## Alpk3, Alpha-protein kinase 3, Mus musculus [Q924C5]

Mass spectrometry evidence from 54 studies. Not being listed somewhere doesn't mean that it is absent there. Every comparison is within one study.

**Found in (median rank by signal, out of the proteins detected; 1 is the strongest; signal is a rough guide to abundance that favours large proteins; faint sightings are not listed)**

- diaphragm: #740 of 6100 (1 study)
- muscle: #840 of 3500 (1 study)
- cortical GFP-negative cells: #1300 of 4700 (1 study)
- heart left ventricle: #1400 of 5000 (3 studies, 1100 to 2000)
- tibialis anterior muscle: #1100 of 2400 (2 studies, 1000 to 1200)
- gastrocnemius muscle: #1400 of 3800 (4 studies, 1000 to 1900)
- quadriceps muscle: #1400 of 3100 (3 studies, 1300 to 2100)
- skeletal muscle: #1600 of 3500 (14 studies, middle half 1100 to 1800)
- rectus femoris muscle: #1400 of 2700 (1 study)
- soleus muscle: #2100 of 4800 (5 studies, 1700 to 2300)
- heart: #2200 of 4700 (14 studies, middle half 1600 to 3100)
- muscle-tendon junction: #1900 of 3400 (1 study)
- left atrium: #2500 of 5300 (2 studies, 1900 to 3000)
- right atrium: #2700 of 5500 (2 studies, 2100 to 3300)
- cardiac outflow tract: #3300 of 6200 (1 study)
- right ventricle: #2900 of 4900 (3 studies, 1800 to 3200)
- left ventricle: #3100 of 4900 (4 studies, 1700 to 3500)

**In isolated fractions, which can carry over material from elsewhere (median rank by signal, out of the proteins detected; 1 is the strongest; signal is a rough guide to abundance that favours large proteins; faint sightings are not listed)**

- gastrocnemius muscle, soluble fraction: #740 of 4300 (1 study)
- heart left ventricle, soluble fraction: #850 of 5500 (1 study)

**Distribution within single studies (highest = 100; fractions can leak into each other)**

- skeletal muscle 100, heart 83

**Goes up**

- heart of young mice; cardiac-specific Cox10 knockout vs wild type: 1.4× (n=5)

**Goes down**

- heart tissue of mice; heterozygous Chchd10 mutant knock-in vs wild type: 1.5× (n=4)
- liver of mice; high-fat diet vs normal chow diet: 2.9× (n=8)
- right ventricle of mice; Pkp2 conditional knockout vs control: 1.3× (n=5)

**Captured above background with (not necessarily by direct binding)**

- streptavidin pull-downs from sternocleidomastoid muscle of biotin-injected mice; neurofascin-155-TurboID proximity labelling vs no-TurboID control: quantified only in Nfasc-TurboID (n=2)

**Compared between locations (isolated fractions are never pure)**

- Mus musculus; GFP-positive interneurons vs GFP-negative cells, both from sham mice: 4.1× higher (n=6)

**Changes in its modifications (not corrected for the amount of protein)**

- S1165 phosphorylation (Q924C5): left ventricle tissue of adult mice; enalapril and metoprolol vs saline, in sham-operated mice: 2.8× higher (n=6)
- S1181 phosphorylation (Q924C5): mouse embryonic stem cells (E14TG2a) differentiated towards epiblast-like cells; 72 h of epiblast-like cell induction vs untreated: 12× lower (n=4)
- S1628 phosphorylation (Q924C5): mouse embryonic stem cells (E14TG2a) differentiated towards epiblast-like cells; 24 h of epiblast-like cell induction vs untreated: 3.9× lower (n=4)
- S1628 phosphorylation (Q924C5): mouse embryonic stem cells (E14TG2a) differentiated towards epiblast-like cells; 72 h of epiblast-like cell induction vs untreated: 10× lower (n=4)
- S1638 phosphorylation (Q924C5): left ventricle tissue of adult mice; enalapril and metoprolol vs saline, in sham-operated mice: 2.3× higher (n=6)
- T1184 phosphorylation (Q924C5): mouse embryonic stem cells (E14TG2a) differentiated towards epiblast-like cells; 72 h of epiblast-like cell induction vs untreated: 22× lower (n=4)
- T545 phosphorylation (Q924C5): left ventricle tissue of adult mice; enalapril and metoprolol vs saline, in sham-operated mice: 2× higher (n=6)